## PF3D7_0311100 – Pre-mRNA splicing factor, putative in Plasmodium falciparum

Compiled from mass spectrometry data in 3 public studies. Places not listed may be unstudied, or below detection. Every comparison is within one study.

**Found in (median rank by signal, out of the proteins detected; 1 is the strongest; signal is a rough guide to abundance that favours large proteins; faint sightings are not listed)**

gametocytes: rank 1400 of 4300 (1 study)
asexual blood stage (Plasmodium falciparum with Homo sapiens): rank 2200 of 5900 (1 study)
cultured cells: rank 2000 of 3800 (2 studies, 1900 to 2000)